## Beta-ketoadipyl CoA thiolase (MSMEG_5273), Mycolicibacterium smegmatis

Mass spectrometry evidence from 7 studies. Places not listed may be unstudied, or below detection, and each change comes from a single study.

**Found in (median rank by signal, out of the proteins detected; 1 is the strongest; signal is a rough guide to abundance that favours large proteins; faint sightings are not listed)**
* cultured cells; rank 94 of 3100 (6 studies, 15 to 230)

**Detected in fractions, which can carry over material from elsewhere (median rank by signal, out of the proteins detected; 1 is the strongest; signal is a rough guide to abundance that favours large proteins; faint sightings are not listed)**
* cultured cells, soluble fraction; rank 42 of 1600 (1 study)
* cultured cells, ribosomes; rank 660 of 3100 (1 study)